**Immunoglobulin heavy variable 1-26 (Ighv1-26), Mus musculus**

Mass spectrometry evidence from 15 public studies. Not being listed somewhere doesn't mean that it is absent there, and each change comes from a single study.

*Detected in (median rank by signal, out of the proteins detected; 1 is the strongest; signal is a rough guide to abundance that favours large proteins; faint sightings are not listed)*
* feces (Mus musculus with microbial community) — no. 39 of 170 (1 study)
* cerebrospinal fluid — no. 400 of 1100 (2 studies, 110 to 700)
* intestinal epithelial cells — no. 2100 of 7300 (1 study)
* skin — no. 1400 of 2600 (1 study)
* stomach — no. 2900 of 7700 (1 study)
* liver — no. 3100 of 5700 (6 studies, 1800 to 4500)
* heart — no. 3100 of 5500 (1 study)
* thoracic aorta — no. 4500 of 7900 (1 study)
* colon — no. 4500 of 7500 (1 study)
* intestine — no. 5200 of 8000 (1 study)

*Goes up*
* aorta of Ldlr-deficient mice; high-fat diet vs regular chow diet, 6 months: 1.7x (n=4)
* faeces of mice; high-fat diet vs control diet: 2.2x (n=9)
* liver of mice; CDAHFD vs regular chow: quantified only in CDAHFD (n=6)
* back skin of mice; old vs young: 4.7x (n=4)

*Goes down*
* faeces of mice; 2'-fucosyllactose supplementation vs none, both on a high-fat diet: 4.2x (n=9)